Title: PG 20:4_22:5

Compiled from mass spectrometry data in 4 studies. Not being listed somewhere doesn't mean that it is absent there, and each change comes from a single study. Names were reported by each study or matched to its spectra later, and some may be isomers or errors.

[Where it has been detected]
  testis (Mus musculus); 1 study
  liver (Mus musculus); 1 study

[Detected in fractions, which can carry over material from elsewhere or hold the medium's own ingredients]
  skeletal muscle, mitochondria (Mus musculus); 1 study

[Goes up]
  lauric acid-rich diet vs normal chow, both with vehicle — plasma of female mice with experimental autoimmune encephalomyelitis — 1.7× (n=9)

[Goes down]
  Fads2 knockout vs wild type — testis of 8-10 week old male C57BL/6J mice — 2.3× (n=3)